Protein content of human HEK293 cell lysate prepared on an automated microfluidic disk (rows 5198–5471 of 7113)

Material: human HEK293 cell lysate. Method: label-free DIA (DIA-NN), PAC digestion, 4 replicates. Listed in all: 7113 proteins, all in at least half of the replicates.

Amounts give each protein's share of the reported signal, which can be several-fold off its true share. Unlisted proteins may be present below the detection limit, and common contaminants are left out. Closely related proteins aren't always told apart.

| symbol | name | abundance (ppm) | detected in |
| --- | --- | --- | --- |
| C1orf174 | UPF0688 protein C1orf174 | 12 | 4/4 |
| L3HYPDH | Trans-3-hydroxy-L-proline dehydratase | 12 | 4/4 |
| HECTD4 | Probable E3 ubiquitin-protein ligase HECTD4 | 12 | 4/4 |
| USP16 | Ubiquitin carboxyl-terminal hydrolase 16 | 12 | 4/4 |
| C18orf21 | UPF0711 protein C18orf21 | 12 | 4/4 |
| CDK13 | Cyclin-dependent kinase 13 | 12 | 4/4 |
| TCEAL8 | Transcription elongation factor A protein-like 8 | 12 | 4/4 |
| CEP41 | Centrosomal protein of 41 kDa | 12 | 4/4 |
| RABL2A | Rab-like protein 2A | 12 | 4/4 |
| DDHD2 | Triacylglycerol hydrolase DDHD2 | 12 | 4/4 |
| TRUB2 | Pseudouridylate synthase TRUB2, mitochondrial | 12 | 4/4 |
| FAM241A | Uncharacterized protein FAM241A | 12 | 4/4 |
| NEDD4 | E3 ubiquitin-protein ligase NEDD4 | 12 | 4/4 |
| ACAD11 | Acyl-CoA dehydrogenase family member 11 | 12 | 4/4 |
| UAP1L1 | UDP-N-acetylhexosamine pyrophosphorylase-like protein 1 | 12 | 4/4 |
| TRIM27 | Zinc finger protein RFP | 12 | 4/4 |
| AURKA | Aurora kinase A | 12 | 4/4 |
| ZNF195 | Zinc finger protein 195 | 12 | 4/4 |
| SLC33A1 | Acetyl-coenzyme A transporter 1 | 12 | 4/4 |
| BIRC5 | Baculoviral IAP repeat-containing protein 5 | 12 | 4/4 |
| ELL | RNA polymerase II elongation factor ELL | 12 | 4/4 |
| HAUS3 | HAUS augmin-like complex subunit 3 | 12 | 4/4 |
| ANKRD46 | Ankyrin repeat domain-containing protein 46 | 12 | 3/4 |
| PABPC1L | Polyadenylate-binding protein 1-like | 12 | 4/4 |
| TOR1A | Torsin-1A | 12 | 4/4 |
| ZNG1B | Zinc-regulated GTPase metalloprotein activator 1B | 12 | 4/4 |
| FBXL12 | F-box/LRR-repeat protein 12 | 12 | 4/4 |
| CNPY3 | Protein canopy homolog 3 | 12 | 4/4 |
| GPC3 | Glypican-3 | 12 | 4/4 |
| PHAF1 | Phagosome assembly factor 1 | 12 | 4/4 |
| ERAP1 | Endoplasmic reticulum aminopeptidase 1 | 12 | 4/4 |
| TMX4 | Thioredoxin-related transmembrane protein 4 | 12 | 4/4 |
| TWNK | Twinkle mtDNA helicase | 12 | 4/4 |
| SETX | Probable helicase senataxin | 12 | 4/4 |
| HPCAL1 | Hippocalcin-like protein 1 | 12 | 4/4 |
| SRXN1 | Sulfiredoxin-1 | 12 | 4/4 |
| DSC2 | Desmocollin-2 | 12 | 4/4 |
| HPS6 | BLOC-2 complex member HPS6 | 12 | 4/4 |
| GPBP1L1 | Vasculin-like protein 1 | 12 | 4/4 |
| DYNC2I2 | Cytoplasmic dynein 2 intermediate chain 2 | 12 | 4/4 |
| TRPT1 | tRNA 2'-phosphotransferase 1 | 12 | 4/4 |
| SCRN3 | Secernin-3 | 12 | 4/4 |
| PI4KB | Phosphatidylinositol 4-kinase beta | 12 | 4/4 |
| PTP4A1 | Protein tyrosine phosphatase type IVA 1 | 12 | 4/4 |
| NAT14 | Probable N-acetyltransferase 14 | 12 | 4/4 |
| ZMIZ2 | Zinc finger MIZ domain-containing protein 2 | 12 | 4/4 |
| PALS1 | Protein PALS1 | 12 | 4/4 |
| TRAF6 | TNF receptor-associated factor 6 | 12 | 4/4 |
| MAP1A | Microtubule-associated protein 1A | 12 | 4/4 |
| LXN | Latexin | 12 | 4/4 |
| MTERF1 | Transcription termination factor 1, mitochondrial | 12 | 4/4 |
| GIPC3 | PDZ domain-containing protein GIPC3 | 12 | 4/4 |
| CRMP1 | Dihydropyrimidinase-related protein 1 | 12 | 4/4 |
| KLHL22 | Kelch-like protein 22 | 12 | 4/4 |
| TRIO | Triple functional domain protein | 12 | 4/4 |
| NUP42 | Nucleoporin NUP42 | 12 | 4/4 |
| ZFC3H1 | Zinc finger C3H1 domain-containing protein | 12 | 4/4 |
| MEX3D | RNA-binding protein MEX3D | 12 | 4/4 |
| TPBG | Trophoblast glycoprotein | 12 | 4/4 |
| CAMK2G | Calcium/calmodulin-dependent protein kinase type II subunit gamma | 12 | 4/4 |
| SLITRK5 | SLIT and NTRK-like protein 5 | 12 | 4/4 |
| ANAPC4 | Anaphase-promoting complex subunit 4 | 12 | 4/4 |
| NOL12 | Nucleolar protein 12 | 12 | 4/4 |
| CRAT | Carnitine O-acetyltransferase | 12 | 4/4 |
| HMMR | Hyaluronan mediated motility receptor | 12 | 4/4 |
| TPGS1 | Tubulin polyglutamylase complex subunit 1 | 12 | 4/4 |
| ECE1 | Endothelin-converting enzyme 1 | 12 | 4/4 |
| ZFPL1 | Zinc finger protein-like 1 | 12 | 4/4 |
| NID1 | Nidogen-1 | 12 | 4/4 |
| MUS81 | Structure-specific endonuclease subunit MUS81 | 12 | 4/4 |
| DOCK6 | Dedicator of cytokinesis protein 6 | 12 | 4/4 |
| ZNF148 | Zinc finger protein 148 | 12 | 4/4 |
| CHCHD4 | Mitochondrial intermembrane space import and assembly protein 40 | 12 | 4/4 |
| ARHGAP21 | Rho GTPase-activating protein 21 | 12 | 4/4 |
| PALD1 | Paladin | 12 | 4/4 |
| RAB39B | Ras-related protein Rab-39B | 12 | 4/4 |
| BLOC1S4 | Biogenesis of lysosome-related organelles complex 1 subunit 4 | 12 | 4/4 |
| SYNJ1 | Synaptojanin-1 | 11 | 4/4 |
| MTFR2 | Mitochondrial fission regulator 2 | 11 | 4/4 |
| LLGL2 | LLGL scribble cell polarity complex component 2 | 11 | 4/4 |
| JADE1 | Protein Jade-1 | 11 | 4/4 |
| RNF138 | E3 ubiquitin-protein ligase RNF138 | 11 | 4/4 |
| INPP4A | Inositol polyphosphate-4-phosphatase type I A | 11 | 4/4 |
| NRCAM | Neuronal cell adhesion molecule | 11 | 4/4 |
| INTS10 | Integrator complex subunit 10 | 11 | 4/4 |
| SLC46A1 | Proton-coupled folate transporter | 11 | 4/4 |
| TRAPPC9 | Trafficking protein particle complex subunit 9 | 11 | 4/4 |
| ARID2 | AT-rich interactive domain-containing protein 2 | 11 | 4/4 |
| RUSF1 | RUS family member 1 | 11 | 4/4 |
| VPS50 | Syndetin | 11 | 4/4 |
| GOLM2 | Protein GOLM2 | 11 | 4/4 |
| GRN | Progranulin | 11 | 4/4 |
| ACADS | Short-chain specific acyl-CoA dehydrogenase, mitochondrial | 11 | 4/4 |
| UBE2D3 | Ubiquitin-conjugating enzyme E2 D3 | 11 | 4/4 |
| LAMB2 | Laminin subunit beta-2 | 11 | 4/4 |
| EIPR1 | EARP and GARP complex-interacting protein 1 | 11 | 4/4 |
| MSRB2 | Methionine-R-sulfoxide reductase B2, mitochondrial | 11 | 4/4 |
| MMACHC | Cyanocobalamin reductase / alkylcobalamin dealkylase | 11 | 4/4 |
| AP4S1 | AP-4 complex subunit sigma-1 | 11 | 4/4 |
| FBXW9 | F-box/WD repeat-containing protein 9 | 11 | 4/4 |
| C5orf22 | UPF0489 protein C5orf22 | 11 | 4/4 |
| FAM89A | Protein FAM89A | 11 | 4/4 |
| ERMP1 | Endoplasmic reticulum metallopeptidase 1 | 11 | 4/4 |
| TAF6 | Transcription initiation factor TFIID subunit 6 | 11 | 4/4 |
| UBR1 | E3 ubiquitin-protein ligase UBR1 | 11 | 4/4 |
| PLCG2 | 1-phosphatidylinositol 4,5-bisphosphate phosphodiesterase gamma-2 | 11 | 4/4 |
| COQ3 | Ubiquinone biosynthesis O-methyltransferase, mitochondrial | 11 | 4/4 |
| CCNYL1 | Cyclin-Y-like protein 1 | 11 | 4/4 |
| BBLN | Bublin coiled-coil protein | 11 | 4/4 |
| FRRS1 | Ferric-chelate reductase 1 | 11 | 4/4 |
| KDM6A | Lysine-specific demethylase 6A | 11 | 4/4 |
| NHSL3 | NHS-like protein 3 | 11 | 4/4 |
| IFT70A | Intraflagellar transport protein 70A | 11 | 4/4 |
| FZD7 | Frizzled-7 | 11 | 4/4 |
| CARNMT1 | Carnosine N-methyltransferase | 11 | 4/4 |
| ZKSCAN1 | Zinc finger protein with KRAB and SCAN domains 1 | 11 | 4/4 |
| ACTBL2 | Beta-actin-like protein 2 | 11 | 4/4 |
| ARL2BP | ADP-ribosylation factor-like protein 2-binding protein | 11 | 4/4 |
| ARL10 | ADP-ribosylation factor-like protein 10 | 11 | 4/4 |
| ZFY | Zinc finger Y-chromosomal protein | 11 | 3/4 |
| NKAPD1 | Uncharacterized protein NKAPD1 | 11 | 4/4 |
| PGS1 | CDP-diacylglycerol--glycerol-3-phosphate 3-phosphatidyltransferase, mitochondrial | 11 | 4/4 |
| DUS2 | tRNA-dihydrouridine(20) synthase [NAD(P)+]-like | 11 | 4/4 |
| KDM8 | Bifunctional peptidase and arginyl-hydroxylase JMJD5 | 11 | 4/4 |
| TBC1D22A | TBC1 domain family member 22A | 11 | 4/4 |
| TNRC6A | Trinucleotide repeat-containing gene 6A protein | 11 | 4/4 |
| TMEM87A | Transmembrane protein 87A | 11 | 4/4 |
| KIAA1191 | Putative monooxygenase p33MONOX | 11 | 4/4 |
| MALSU1 | Mitochondrial assembly of ribosomal large subunit protein 1 | 11 | 3/4 |
| TACC1 | Transforming acidic coiled-coil-containing protein 1 | 11 | 4/4 |
| CCDC144A | Coiled-coil domain-containing protein 144A | 11 | 4/4 |
| SLC25A25 | Mitochondrial adenyl nucleotide antiporter SLC25A25 | 11 | 4/4 |
| IQCB1 | IQ calmodulin-binding motif-containing protein 1 | 11 | 4/4 |
| CDK5RAP2 | CDK5 regulatory subunit-associated protein 2 | 11 | 4/4 |
| ELF2 | ETS-related transcription factor Elf-2 | 11 | 4/4 |
| INTS2 | Integrator complex subunit 2 | 11 | 4/4 |
| CAMKK2 | Calcium/calmodulin-dependent protein kinase kinase 2 | 11 | 4/4 |
| RBL1 | Retinoblastoma-like protein 1 | 11 | 4/4 |
| ZNHIT1 | Zinc finger HIT domain-containing protein 1 | 11 | 4/4 |
| SYNE1 | Nesprin-1 | 11 | 4/4 |
| ZNF316 | Zinc finger protein 316 | 11 | 4/4 |
| IFT25 | Intraflagellar transport protein 25 homolog | 11 | 4/4 |
| TUBGCP5 | Gamma-tubulin complex component 5 | 11 | 4/4 |
| SPAG1 | Sperm-associated antigen 1 | 11 | 4/4 |
| ZHX1 | Zinc fingers and homeoboxes protein 1 | 11 | 4/4 |
| BCAR1 | Breast cancer anti-estrogen resistance protein 1 | 11 | 4/4 |
| INO80C | INO80 complex subunit C | 11 | 4/4 |
| SIPA1 | Signal-induced proliferation-associated protein 1 | 11 | 4/4 |
| UQCC1 | Ubiquinol-cytochrome c reductase complex assembly factor 1 | 11 | 4/4 |
| ATP11C | Phospholipid-transporting ATPase IG | 11 | 4/4 |
| P3H4 | Endoplasmic reticulum protein SC65 | 11 | 4/4 |
| HOXD11 | Homeobox protein Hox-D11 | 11 | 4/4 |
| SOS1 | Son of sevenless homolog 1 | 11 | 4/4 |
| ICE2 | Little elongation complex subunit 2 | 11 | 4/4 |
| MOXD1 | DBH-like monooxygenase protein 1 | 11 | 4/4 |
| CANT1 | Soluble calcium-activated nucleotidase 1 | 11 | 4/4 |
| TAPBP | Tapasin | 11 | 4/4 |
| MIF4GD | MIF4G domain-containing protein | 11 | 4/4 |
| GATAD1 | GATA zinc finger domain-containing protein 1 | 11 | 4/4 |
| LYRM4 | LYR motif-containing protein 4 | 11 | 4/4 |
| PIP4K2B | Phosphatidylinositol 5-phosphate 4-kinase type-2 beta | 11 | 4/4 |
| STX16 | Syntaxin-16 | 11 | 4/4 |
| CDKN2AIPNL | CDKN2AIP N-terminal-like protein | 11 | 4/4 |
| TMEM192 | Transmembrane protein 192 | 11 | 4/4 |
| BECN1 | Beclin-1 | 11 | 4/4 |
| NHEJ1 | Non-homologous end-joining factor 1 | 11 | 4/4 |
| MCM8 | DNA helicase MCM8 | 11 | 4/4 |
| EME1 | Structure-specific endonuclease subunit EME1 | 11 | 4/4 |
| KHK | Ketohexokinase | 11 | 4/4 |
| AGO1 | Protein argonaute-1 | 11 | 4/4 |
| THNSL1 | Threonine synthase-like 1 | 11 | 4/4 |
| MEF2D | Myocyte-specific enhancer factor 2D | 11 | 4/4 |
| SLC12A9 | Solute carrier family 12 member 9 | 11 | 4/4 |
| CERS1 | Ceramide synthase 1 | 11 | 4/4 |
| TARS3 | Threonine--tRNA ligase 2, cytoplasmic | 11 | 4/4 |
| CHPT1 | Cholinephosphotransferase 1 | 11 | 4/4 |
| RNASEH1 | Ribonuclease H1 | 11 | 4/4 |
| ATP6V0A2 | V-type proton ATPase 116 kDa subunit a 2 | 11 | 4/4 |
| SHPRH | E3 ubiquitin-protein ligase SHPRH | 11 | 4/4 |
| APOE | Apolipoprotein E | 11 | 4/4 |
| ETV3 | ETS translocation variant 3 | 11 | 4/4 |
| COL6A1 | Collagen alpha-1(VI) chain | 11 | 4/4 |
| GPR107 | Protein GPR107 | 11 | 4/4 |
| SENP8 | Sentrin-specific protease 8 | 11 | 4/4 |
| EHHADH | Peroxisomal bifunctional enzyme | 11 | 4/4 |
| CABIN1 | Calcineurin-binding protein cabin-1 | 11 | 4/4 |
| MLLT3 | Protein AF-9 | 11 | 4/4 |
| TGS1 | Trimethylguanosine synthase | 11 | 4/4 |
| PABIR1 | PPP2R1A-PPP2R2A-interacting phosphatase regulator 1 | 11 | 4/4 |
| MED13 | Mediator of RNA polymerase II transcription subunit 13 | 11 | 4/4 |
| ZNF511 | Zinc finger protein 511 | 11 | 4/4 |
| ANXA3 | Annexin A3 | 11 | 4/4 |
| TGOLN2 | Trans-Golgi network integral membrane protein 2 | 11 | 4/4 |
| MTMR14 | Phosphatidylinositol-3,5-bisphosphate 3-phosphatase MTMR14 | 11 | 4/4 |
| NFRKB | Nuclear factor related to kappa-B-binding protein | 11 | 4/4 |
| SDF2 | Stromal cell-derived factor 2 | 10 | 4/4 |
| SIRT3 | NAD-dependent protein deacetylase sirtuin-3, mitochondrial | 10 | 4/4 |
| LAMTOR2 | Ragulator complex protein LAMTOR2 | 10 | 4/4 |
| SPATS2L | SPATS2-like protein | 10 | 4/4 |
| GPAT4 | Glycerol-3-phosphate acyltransferase 4 | 10 | 4/4 |
| INTS6 | Integrator complex subunit 6 | 10 | 4/4 |
| LRRC41 | Leucine-rich repeat-containing protein 41 | 10 | 4/4 |
| WDR89 | WD repeat-containing protein 89 | 10 | 4/4 |
| OTUD5 | OTU domain-containing protein 5 | 10 | 4/4 |
| RCHY1 | RING finger and CHY zinc finger domain-containing protein 1 | 10 | 4/4 |
| HLCS | Biotin--protein ligase | 10 | 4/4 |
| CPPED1 | Serine/threonine-protein phosphatase CPPED1 | 10 | 4/4 |
| WIPF2 | WAS/WASL-interacting protein family member 2 | 10 | 4/4 |
| ABRAXAS1 | BRCA1-A complex subunit Abraxas 1 | 10 | 4/4 |
| PDE4DIP | Myomegalin | 10 | 4/4 |
| NAV2 | Neuron navigator 2 | 10 | 4/4 |
| THADA | tRNA (32-2'-O)-methyltransferase regulator THADA | 10 | 4/4 |
| ZBED1 | E3 SUMO-protein ligase ZBED1 | 10 | 4/4 |
| MED12 | Mediator of RNA polymerase II transcription subunit 12 | 10 | 4/4 |
| KIF20A | Kinesin-like protein KIF20A | 10 | 4/4 |
| AP3M2 | AP-3 complex subunit mu-2 | 10 | 4/4 |
| HOXA5 | Homeobox protein Hox-A5 | 10 | 4/4 |
| NPHP3 | Nephrocystin-3 | 10 | 4/4 |
| ITGA4 | Integrin alpha-4 | 10 | 4/4 |
| TRAF3IP1 | TRAF3-interacting protein 1 | 10 | 4/4 |
| BRSK2 | Serine/threonine-protein kinase BRSK2 | 10 | 4/4 |
| RALB | Ras-related protein Ral-B | 10 | 4/4 |
| PCYOX1L | Prenylcysteine oxidase 1-like | 10 | 4/4 |
| TM9SF1 | Transmembrane 9 superfamily member 1 | 10 | 4/4 |
| KBTBD11 | Kelch repeat and BTB domain-containing protein 11 | 10 | 4/4 |
| ASF1A | Histone chaperone ASF1A | 10 | 4/4 |
| RAPGEF6 | Rap guanine nucleotide exchange factor 6 | 10 | 4/4 |
| NEDD4L | E3 ubiquitin-protein ligase NEDD4-like | 10 | 4/4 |
| MLST8 | Target of rapamycin complex subunit LST8 | 10 | 4/4 |
| PHKA2 | Phosphorylase b kinase regulatory subunit alpha, liver isoform | 10 | 4/4 |
| OSTM1 | Osteopetrosis-associated transmembrane protein 1 | 10 | 4/4 |
| TBC1D2B | TBC1 domain family member 2B | 10 | 4/4 |
| PEX11B | Peroxisomal membrane protein 11B | 10 | 4/4 |
| WDR41 | WD repeat-containing protein 41 | 10 | 4/4 |
| PAX6 | Paired box protein Pax-6 | 10 | 4/4 |
| SREK1IP1 | Protein SREK1IP1 | 10 | 4/4 |
| FYTTD1 | UAP56-interacting factor | 10 | 4/4 |
| PDLIM2 | PDZ and LIM domain protein 2 | 10 | 4/4 |
| CEP78 | Centrosomal protein of 78 kDa | 10 | 4/4 |
| EVI5 | Ecotropic viral integration site 5 protein homolog | 10 | 4/4 |
| SDSL | Serine dehydratase-like | 10 | 4/4 |
| DMXL1 | DmX-like protein 1 | 10 | 4/4 |
| SNCB | Beta-synuclein | 10 | 4/4 |
| ANKRD54 | Ankyrin repeat domain-containing protein 54 | 10 | 4/4 |
| RMC1 | Regulator of MON1-CCZ1 complex | 10 | 4/4 |
| INIP | SOSS complex subunit C | 10 | 4/4 |
| MAPRE3 | Microtubule-associated protein RP/EB family member 3 | 10 | 4/4 |
| ZZZ3 | ZZ-type zinc finger-containing protein 3 | 10 | 4/4 |
| PKP2 | Plakophilin-2 | 10 | 4/4 |
| TMEM237 | Transmembrane protein 237 | 10 | 4/4 |
| PPP3R1 | Calcineurin subunit B type 1 | 10 | 4/4 |
| B2M | Beta-2-microglobulin | 10 | 4/4 |
| RBSN | Rabenosyn-5 | 10 | 4/4 |
| WDR76 | WD repeat-containing protein 76 | 10 | 4/4 |
| TRMT61B | tRNA (adenine(58)-N(1))-methyltransferase, mitochondrial | 10 | 4/4 |
| SLC30A1 | Proton-coupled zinc antiporter SLC30A1 | 10 | 4/4 |
| LTN1 | E3 ubiquitin-protein ligase listerin | 10 | 4/4 |
| ISCA1 | Iron-sulfur cluster assembly 1 homolog, mitochondrial | 10 | 4/4 |
| FOXP4 | Forkhead box protein P4 | 10 | 4/4 |
| TOMM40L | Mitochondrial import receptor subunit TOM40B | 10 | 4/4 |
| GFER | FAD-linked sulfhydryl oxidase ALR | 10 | 4/4 |
| DCTN5 | Dynactin subunit 5 | 10 | 4/4 |
| GLCCI1 | Glucocorticoid-induced transcript 1 protein | 10 | 4/4 |
| SPOUT1 | 28S rRNA (uridine-N(3))-methyltransferase | 10 | 4/4 |
| SLC12A4 | Solute carrier family 12 member 4 | 10 | 4/4 |
| GON4L | GON-4-like protein | 10 | 4/4 |
| PIKFYVE | 1-phosphatidylinositol 3-phosphate 5-kinase | 10 | 4/4 |
| MT-CO3 | Cytochrome c oxidase subunit 3 | 10 | 4/4 |
| MGARP | Protein MGARP | 9.9 | 4/4 |
| ZNF609 | Zinc finger protein 609 | 9.9 | 4/4 |
| RAP2B | Ras-related protein Rap-2b | 9.9 | 4/4 |
| R3HDM1 | R3H domain-containing protein 1 | 9.9 | 4/4 |
| CACNA2D2 | Voltage-dependent calcium channel subunit alpha-2/delta-2 | 9.9 | 4/4 |
| NRXN3 | Neurexin-3-beta | 9.9 | 4/4 |